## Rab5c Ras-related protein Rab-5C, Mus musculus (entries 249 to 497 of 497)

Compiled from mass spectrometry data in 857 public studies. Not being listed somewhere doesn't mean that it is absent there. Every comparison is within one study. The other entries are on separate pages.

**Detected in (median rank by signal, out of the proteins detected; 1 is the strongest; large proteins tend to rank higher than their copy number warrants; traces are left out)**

  intestinal smooth muscle [#520 of 960 (1 study)]
  MPC3 cells [#850 of 2500 (1 study)]
  left atrium [#1200 of 5300 (2 studies, 380 to 2100)]
  cortical astrocytes [#1000 of 3900 (2 studies, 400 to 1700)]
  retina [#940 of 3100 (15 studies, middle half 660 to 1200)]
  liver [#1100 of 4500 (85 studies, middle half 920 to 1400)]
  CLU177 cells [#1100 of 4100 (1 study)]
  aortic root [#850 of 2400 (1 study)]
  alveolar type 2 cells [#1100 of 3700 (1 study)]
  CT26 cells [#800 of 2100 (1 study)]
  lung tumor-derived cells [#740 of 1800 (1 study)]
  pancreas [#1200 of 4800 (4 studies, 500 to 1400)]
  Hoxb8-FL cells [#900 of 2600 (1 study)]
  embryonic stem cells [#1300 of 4900 (26 studies, middle half 880 to 2100)]
  pluripotent stem cells [#1500 of 7000 (1 study)]
  activated splenocytes [#1300 of 5000 (1 study)]
  left ventricle [#1300 of 4800 (5 studies, 580 to 2900)]
  cecum [#1200 of 4200 (1 study)]
  reprogrammed hepatocytes [#1100 of 3800 (1 study)]
  forebrain [#1200 of 4700 (2 studies, 1000 to 1500)]
  hepatocytes [#1200 of 3900 (5 studies, 660 to 1600)]
  preCFU-E bone marrow progenitors [#1200 of 4400 (1 study)]
  LM3 cells [#1400 of 5800 (1 study)]
  hematopoietic stem cells [#730 of 1500 (3 studies, 150 to 770)]
  splenic CD4+ T cells [#770 of 1700 (1 study)]
  spermatogonia [#1500 of 5900 (2 studies, 1200 to 1700)]
  Y1 cells [#1100 of 3400 (1 study)]
  kidney (Mus musculus with Mouse kidney parvovirus) [#870 of 2100 (1 study)]
  spinal cord stem cell cultures [#1400 of 4900 (1 study)]
  colon epithelial cells [#1300 of 4700 (5 studies, 560 to 2400)]
  kidney medullary cells [#1300 of 4200 (1 study)]
  right ventricle [#1400 of 4800 (4 studies, 480 to 2600)]
  cornea [#580 of 880 (1 study)]
  ventral tegmental area [#1100 of 3200 (1 study)]
  thalamus [#1900 of 8800 (1 study)]
  RIL-175 cells [#870 of 1900 (1 study)]
  small cell lung cancer cells [#1500 of 5700 (1 study)]
  AML12 cells [#1200 of 3900 (2 studies, 1100 to 1300)]
  cornea (Mus musculus with Homo sapiens) [#580 of 830 (1 study)]
  soleus muscle [#1300 of 4200 (5 studies, 1000 to 2700)]
  LLC cells [#1500 of 5500 (1 study)]
  Pfa1 embryonic fibroblasts [#930 of 1900 (1 study)]
  lung fibroblasts [#1800 of 7100 (1 study)]
  lymph node T cells [#1800 of 7000 (1 study)]
  cardiomyocytes [#1600 of 5800 (2 studies, 1300 to 2000)]
  Th2 cells [#1800 of 7200 (2 studies, 1700 to 2000)]
  colonic mucus [#850 of 1500 (1 study)]
  colon epithelium (Mus musculus with Citrobacter rodentium) [#1700 of 6300 (1 study)]
  muscle stem cells [#1700 of 5900 (2 studies, 730 to 2600)]
  rectus femoris muscle [#1100 of 2700 (1 study)]
  colon enterocytes [#870 of 1500 (1 study)]
  medial prefrontal cortex [#1100 of 2400 (1 study)]
  submandibular gland [#1400 of 3900 (1 study)]
  Th17 cells [#1300 of 3100 (1 study)]
  spleen T cells [#1300 of 3300 (1 study)]
  saliva [#1200 of 2700 (1 study)]
  C2C12 myoblasts [#950 of 1700 (1 study)]
  colon absorptive progenitor cells [#930 of 1600 (1 study)]
  pancreatic ductal adenocarcinoma xenograft (Homo sapiens with Mus musculus) [#1200 of 2800 (1 study)]
  cone photoreceptors [#780 of 1100 (1 study)]
  peripheral nerve [#1300 of 2900 (1 study)]
  LSK hematopoietic stem and progenitor cells [#930 of 1500 (1 study)]
  renal proximal tubule cells [#1100 of 2000 (1 study)]
  N9 microglia [#1900 of 6300 (1 study)]
  B16 cells [#1900 of 5600 (1 study)]
  lens fiber cells [#1200 of 2300 (1 study)]
  cortico-hippocampal neurons [#1500 of 3800 (1 study)]
  spermatocytes [#2100 of 7000 (1 study)]
  heart [#1600 of 4000 (26 studies, middle half 1200 to 2000)]
  colon crypt stem cells [#1000 of 1600 (1 study)]
  round spermatids [#2100 of 6100 (2 studies, 1400 to 2800)]
  heart left ventricle [#1800 of 4600 (4 studies, 1400 to 2300)]
  NSC-34 cells [#2100 of 6300 (1 study)]
  tendon [#1500 of 3000 (2 studies, 1300 to 1700)]
  muscle [#1600 of 3500 (2 studies, 1100 to 2100)]
  skeletal muscle [#1600 of 3500 (10 studies, middle half 800 to 2200)]
  blood plasma [#1100 of 1600 (2 studies, 590 to 1600)]
  hippocampal slice culture [#1200 of 1800 (1 study)]
  retinal progenitor cells [#1900 of 4700 (1 study)]
  flexor digitorum brevis muscle [#1200 of 1700 (1 study)]
  lineage-negative bone marrow cells [#1800 of 4000 (1 study)]
  E0771 cells [#2200 of 6000 (1 study)]
  cultured hippocampal neurons [#1900 of 4400 (1 study)]
  cerebrospinal fluid [#1500 of 2500 (2 studies, 1200 to 1900)]
  heart infarct border zone [#1700 of 2900 (1 study)]
  B16-F10 cells [#2900 of 7400 (1 study)]
  tibialis anterior muscle [#1900 of 2800 (1 study)]
  diaphragm [#3000 of 6100 (1 study)]
  muscle-tendon junction [#2300 of 3400 (1 study)]
  MH22a cells [#3900 of 6300 (1 study)]
  neocortex [#3500 of 5100 (1 study)]

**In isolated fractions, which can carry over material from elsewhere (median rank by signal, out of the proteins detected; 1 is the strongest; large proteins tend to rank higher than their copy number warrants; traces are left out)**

  bone marrow-derived macrophages, phagosomes [#47 of 2100 (1 study)]
  E0771 LM2 cells, plasma membrane [#64 of 3300 (1 study)]
  bone marrow, membranes [#130 of 8500 (1 study)]
  bone marrow-derived dendritic cells, phagosomes [#98 of 2300 (1 study)]
  hepatic stellate cells, membranes [#130 of 3900 (1 study)]
  small intestinal epithelial cells, membranes [#180 of 6400 (1 study)]
  cerebral cortex, cytosol [#210 of 8200 (1 study)]
  hippocampus, cytosol [#220 of 7800 (1 study)]
  C2C12 cells, cytoplasm [#220 of 6900 (1 study)]
  cerebral cortex, synaptosomes [#270 of 8100 (1 study)]
  B16-F1R2 cells, extracellular vesicles [#120 of 1500 (1 study)]
  T-cell blasts, T-cell immunological synaptosomes [#210 of 3300 (1 study)]
  splenic dendritic cells, plasma membrane [#140 of 1400 (1 study)]
  stem cells, chromatin [#250 of 4300 (1 study)]
  B16-F1 cells, extracellular vesicles [#150 of 1500 (1 study)]
  T-cell blasts, exosomes [#220 of 3100 (1 study)]
  dental epithelium, nucleus [#180 of 2000 (1 study)]
  dental epithelium, cytoplasm [#120 of 790 (1 study)]
  B16-F10 cells, extracellular vesicles [#160 of 1400 (2 studies, 150 to 160)]
  COPI vesicles [#98 of 560 (1 study)]
  tail tendon, soluble fraction [#210 of 2600 (1 study)]
  induced regulatory T cells, cell surface [#210 of 2400 (1 study)]
  striatum, synaptosomes [#290 of 4300 (2 studies, 210 to 360)]
  HCA1 hepatocellular carcinoma cells, extracellular vesicles [#110 of 560 (1 study)]
  RAW264.7 cells, phagosomes [#240 of 2800 (1 study)]
  brain microvessels, microvascular fragments [#480 of 9100 (1 study)]
  striatum, synaptic membranes [#270 of 2700 (2 studies, 170 to 370)]
  mesothelial cells, membranes [#430 of 6000 (1 study)]
  bone marrow-derived macrophages, extracellular vesicles [#160 of 830 (1 study)]
  GT1-7 cells, mitochondria [#340 of 3400 (1 study)]
  brain, myelin [#210 of 1300 (2 studies, 160 to 270)]
  sciatic nerve, myelin [#190 of 1000 (1 study)]
  brain endothelial cells, extracellular vesicles [#420 of 4900 (1 study)]
  cultured cancer cell lines, extracellular vesicles [#220 of 1400 (1 study)]
  testis, extracellular vesicles [#140 of 500 (1 study)]
  T cells, extracellular vesicles [#160 of 620 (1 study)]
  cytotoxic T cells, extracellular vesicles [#250 of 1500 (1 study)]
  kidney, extracted fraction [#300 of 2300 (1 study)]
  J774 macrophages, light membranes [#360 of 3100 (1 study)]
  embryonic fibroblasts, membranes [#400 of 3700 (1 study)]
  MH-S cells, extracellular vesicles [#430 of 4300 (1 study)]
  retina, membranes [#430 of 4200 (1 study)]
  hippocampus, synaptosomes [#420 of 4000 (4 studies, 290 to 1300)]
  GT1-7 cells, light organelle pellet [#400 of 3500 (1 study)]
  lung, integral membranes [#320 of 2200 (1 study)]
  intestine, integral membranes [#310 of 1900 (1 study)]
  bone marrow neutrophils, neutrophil extracellular traps [#490 of 4600 (1 study)]
  C2C12 cells, nucleus [#550 of 5800 (1 study)]
  brain and spinal cord, myelin [#480 of 4400 (1 study)]
  splenic dendritic cells, intracellular compartment [#280 of 1500 (1 study)]
  kidney, integral membranes [#310 of 1700 (1 study)]
  dermal microvascular endothelial cells, extracellular vesicles [#420 of 3300 (1 study)]
  TKE2 cells, extracellular vesicles [#260 of 1200 (1 study)]
  bone marrow neutrophils, neutrophil extracellular traps (Mus musculus with SFTS virus) [#480 of 4200 (1 study)]
  brain, extracellular vesicles [#400 of 2900 (2 studies, 310 to 500)]
  blood plasma, extracellular vesicles [#190 of 670 (1 study)]
  prefrontal cortex, synaptic membranes [#440 of 3100 (1 study)]
  brown adipocytes, mitochondria [#460 of 3200 (1 study)]
  cortical neurons, axons [#280 of 1100 (1 study)]
  Neuro-2a cells, soluble fraction [#310 of 1300 (1 study)]
  cerebellar neurons, axons [#300 of 1100 (1 study)]
  spleen, integral membranes [#430 of 2200 (1 study)]
  frontal cortex, synaptosomes [#500 of 3000 (1 study)]
  cerebellum, synaptic membranes [#510 of 3000 (1 study)]
  tail tendon, high salt/SDS extract [#320 of 1100 (1 study)]
  hippocampus, synaptic membranes [#530 of 2900 (1 study)]
  synaptosomes [#480 of 2300 (2 studies, 470 to 490)]
  cortical neuron neurites, neurites [#670 of 4500 (1 study)]
  liver, extracellular matrix [#540 of 2800 (1 study)]
  brain, mitochondria [#530 of 2500 (2 studies, 290 to 770)]
  gonadal white adipocytes, culture medium [#890 of 6900 (1 study)]
  bone marrow, cytoplasm [#930 of 7300 (1 study)]
  kidney, mitochondria [#450 of 1600 (1 study)]
  brain, membranes [#720 of 3900 (3 studies, 280 to 1200)]
  cortical neuron soma, soma [#880 of 5800 (1 study)]
  hippocampus, P2 membrane fraction [#620 of 2900 (1 study)]
  hippocampus, FACS-sorted mossy fiber synaptosomes [#590 of 2400 (1 study)]
  urinary bladder, integral membranes [#520 of 1800 (1 study)]
  forebrain, integral membranes [#550 of 1900 (1 study)]
  small intestinal epithelial cells, cytosol [#880 of 4900 (1 study)]
  astrocytes, culture medium [#730 of 3400 (1 study)]
  cortical cultures, culture medium (Mus musculus with Human alphaherpesvirus 1) [#640 of 2600 (1 study)]
  liver, membranes [#640 of 2400 (1 study)]
  heart, mitochondria [#580 of 2000 (1 study)]
  intestinal organoids, mitochondria [#680 of 2700 (1 study)]
  brown adipose tissue, mitochondria [#700 of 2700 (2 studies, 270 to 1100)]
  embryonic stem cells, cytosol [#770 of 3300 (1 study)]
  inferior colliculus, synaptosome-enriched P2 fraction [#940 of 4700 (1 study)]
  cortical cultures, culture medium [#680 of 2500 (1 study)]
  iKras PDAC cells, OOPS organic phase [#750 of 2800 (1 study)]
  heart left ventricle, soluble fraction [#1100 of 5500 (1 study)]
  spinal cord, insoluble fraction [#900 of 3800 (1 study)]
  brain, synaptic vesicles [#860 of 3100 (1 study)]
  lung, nuclear extract [#1400 of 7400 (1 study)]
  embryonic stem cells, nucleus [#1300 of 6700 (1 study)]
  mesothelial cells, cytosol [#1000 of 4200 (1 study)]
  liver, cytoplasm [#1400 of 6600 (1 study)]
  cerebral cortex, synaptoneurosomes [#1600 of 8600 (1 study)]
  primary myoblasts, cytoplasm [#1100 of 3800 (1 study)]
  kidney, nuclear extract [#1600 of 7200 (1 study)]
  pluripotent stem cells, chromatin [#1500 of 5600 (1 study)]
  heart, membranes [#1400 of 4900 (1 study)]

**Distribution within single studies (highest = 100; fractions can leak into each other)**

  left atrium 100, right atrium 67, right ventricle 48, left ventricle 37
  kidney 100, brain 59, liver 44
  lung 100, kidney 76, spleen 48, thymus 25
  cultured microglia 100, microglia 71, BV-2 cells 44
  kidney 100, brain 72, liver 48
  subcutaneous white adipose tissue 100, kidney 98, spleen 83, gonadal adipose tissue 81, down to skeletal muscle 11
  fractions of 4T1 cells: small extracellular vesicles 100, large extracellular vesicles 90, 2800 g pellet 89, blebbisomes 48, down to motile vesicles 29

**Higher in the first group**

  Elp3 knockout vs control, both with 50 nM rapamycin, in mouse EPP2 pancreatic cancer cells with doxycycline-induced Cas9: 1.5-fold (n=5)
  Ssbp1 knockout vs control, in ultrapure mitochondria isolated from hearts of 17-week-old mice: 1.4-fold (n=5)
  day 4 neutrophils vs day 0 progenitors, control cells, in neutrophils differentiated from mouse Hoxb8 cells for 4 days vs mouse Hoxb8 cell-derived progenitors, before differentiation: 3.2-fold (n=3)
  hepatocyte-specific HyD-LIR-Venus expression (Alb-Cre) vs HyD-LIR flox/flox control without Cre, in livers of 5-week-old HyD-LIR flox/flox mice: 1.5-fold
  hepatocyte-specific Atg7 knockout vs control, in cytoplasmic fraction of livers from 3-month-old C57BL/6 mice: 1.6-fold
  24 h 2D culture of primary hepatocytes vs whole liver, in primary hepatocytes isolated from liver of adult male C57BL/6NTac mice and 2D-cultured vs liver of adult male C57BL/6NTac mice: 4.3-fold (n=8)
  IFN-γ activation vs resting, in phagosomes isolated from RAW264.7 mouse macrophages: 5-fold (n=3)
  early diplotene vs late pachytene spermatocytes, in sorted male germ cells from mouse testis: 3.3-fold (n=3)
  human aromatase overexpression (AROM+) vs wild type, in testis of 11-month-old male mice: 1.7-fold (n=3)

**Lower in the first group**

  low-quality vs standard-quality feeder layer, medium at 6 h, in conditioned medium of lethally irradiated mouse 3T3-J2 fibroblast feeder cells: 3.4-fold (n=3)
  activated vs naive, in primary B cells from mouse lymph nodes: 1.6-fold (n=3)
  anti-IgM + anti-CD40 + IL-4 (40 h) vs naive, in B cells purified from lymph nodes of adult C57BL/6 mice: 1.8-fold (n=3)
  anti-IgM + IL-4 (40 h) vs naive, in B cells purified from lymph nodes of adult C57BL/6 mice: 2-fold (n=3)
  insulin (10 nM, 6 h) vs untreated, in conditioned serum-free medium of differentiated C2C12 myotubes: 1.8-fold (n=5)
  CD3/CD28 stimulation for 48 h vs not stimulated, Foxk1 knockout, in CD8+ T cells from wild-type mice: 1.7-fold (n=4)
  day 3 vs day 0 of reprogramming, wild-type, in mouse embryonic fibroblasts and early iPSC colonies during reprogramming with Yamanaka factors: 1.6-fold (n=3)
  unilateral ureteral obstruction vs sham operation, in kidney of adult mice: 1.6-fold (n=5)
  Ba-EVs (periodontitis model) vs control EVs, in extracellular vesicles from mouse macrophage cultures: 1.3-fold (n=3)

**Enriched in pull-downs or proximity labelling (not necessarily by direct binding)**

  TurboID-expressing cells vs untransduced cells, both with biotin and PBS, in streptavidin pull-downs of biotinylated proteins from BV-2 mouse microglia expressing TurboID alone vs streptavidin pull-downs of biotinylated proteins from untransduced BV-2 mouse microglia: 3.4-fold (n=3)
  CD5-OST pull-down vs wild-type control pull-down, not stimulated, in Strep-Tactin pull-downs from short-term expanded primary CD4+ T cells of mice: 2.6-fold (n=3)
  CD5-OST pull-down vs wild-type control pull-down, anti-CD3 and anti-CD4 stimulation for 30 s, in Strep-Tactin pull-downs from short-term expanded primary CD4+ T cells of mice: 2.3-fold (n=3)
  CD5-OST pull-down vs wild-type control pull-down, anti-CD3 and anti-CD4 stimulation for 300 s, in Strep-Tactin pull-downs from short-term expanded primary CD4+ T cells of mice: 2.7-fold (n=3)
  Tfam-FLAG vs wild-type anti-FLAG pull-down, high-salt buffer, in anti-FLAG pull-downs from crude mitochondria of colon of 13-week-old mice: quantified only in FLAG high salt (n=4)
  hydroxylamine-treated vs no-hydroxylamine control, untreated cells, in acyl-biotin exchange pull-downs from immortalized mouse bone marrow-derived macrophages: 2.4-fold (n=3)
  TRF2 ChIP vs IgG ChIP, in ChIP pull-downs of crosslinked chromatin from mouse liver: 2.4-fold (n=4)
  CHD1 antibody pull-down vs IgG control pull-down, in anti-CHD1 pull-downs of crosslinked chromatin from mouse prostate adenocarcinoma epithelial cells vs anti-IgG pull-downs of crosslinked chromatin from mouse prostate adenocarcinoma epithelial cells: 7.8-fold (n=2)

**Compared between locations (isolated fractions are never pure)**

  MoVes vs small EVs, in extracellular vesicles from mouse 4T1 breast cancer cells: 3.1-fold lower (n=3)
  MoVes vs large EVs, in extracellular vesicles from mouse 4T1 breast cancer cells: 3.7-fold lower (n=3)
  GFP-positive interneurons vs GFP-negative cells, both from sham mice, in Mus musculus: 1.5-fold lower (n=6)
  crypt region (Paneth cell-enriched) vs smooth muscle, in laser-capture microdissected regions of mouse small intestine: 1.8-fold higher (n=3)
  kidney vs brain, in Mus musculus: 1.7-fold higher (n=2)
  kidney vs brain, in Mus musculus: 1.4-fold higher (n=2)
  kidney vs liver, ZT4, in Mus musculus nuclear extract: 1.7-fold higher (n=3)
  kidney vs liver, ZT10, in Mus musculus nuclear extract: 2.1-fold higher (n=3)
  left atrium vs left ventricle, in heart tissue of mice: 2.6-fold higher (n=3)
  liver vs kidney, in Mus musculus: 1.7-fold lower (n=4)
  liver vs brain, in Mus musculus: 1.4-fold lower (n=2)
  liver vs brain, in Mus musculus: 1.5-fold lower (n=2)
  lung vs liver, in Mus musculus membranes: 3.1-fold higher (n=3)
  lung vs liver, ZT7, in Mus musculus nuclear extract: 3-fold higher (n=3)
  lung vs liver, ZT10, in Mus musculus nuclear extract: 1.7-fold higher (n=3)
  outer nuclear layer vs photoreceptor segments, in control mice, in Mus musculus: 2.2-fold lower (n=6)
  TIS vs parental cell lysate, in Mus musculus T-cell blasts: 7.5-fold higher (n=3)
  exosomes vs parental cell lysate, in Mus musculus T-cell blasts: 7.7-fold higher (n=3)
  TIS vs parental cell lysate, in Mus musculus T-cell blasts: 6.5-fold higher (n=3)
  exosomes vs parental cell lysate, in Mus musculus T-cell blasts: 6.9-fold higher (n=3)
  thymus vs spleen, in Mus musculus: 2.2-fold lower (n=3)

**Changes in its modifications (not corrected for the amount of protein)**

  S205 phosphorylation (P35278): ruxolitinib and EPO vs EPO alone, wild-type JAK2, in mouse Ba/F3 pro-B cells expressing JAK2: 1.8-fold lower (n=4)
  S205 phosphorylation (P35278): 32 °C vs 37 °C, both in 350 mOsm/l medium, in quiescent primary lung fibroblasts from mice, grown to confluence in culture: 1.6-fold higher (n=2)